# cca-1 Voltage-dependent T-type calcium channel subunit alpha in Caenorhabditis elegans

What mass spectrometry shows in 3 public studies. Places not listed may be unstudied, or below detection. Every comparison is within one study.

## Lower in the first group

tif-1A RNAi vs control RNAi at adult day 12, in whole adult Caenorhabditis elegans worms fed E. coli HT115: 2.3x (n=5)

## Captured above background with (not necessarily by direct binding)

SUTU-7::TurboID pull-down vs rab-3 promoter TurboID control pull-down, in streptavidin pull-downs from whole-worm lysates of Caenorhabditis elegans: 5.3x (n=3)
SUTU-7::TurboID pull-down vs SEC-61.B TurboID control, in streptavidin pull-downs of biotinylated proteins from whole L4/young adult Caenorhabditis elegans MP3 strain: 5x (n=3)
SUTU-7::TurboID pull-down in maco-1 mutant vs SEC-61.B TurboID control, in streptavidin pull-downs of biotinylated proteins from whole L4/young adult Caenorhabditis elegans MP3 strain: 8.2x (n=3)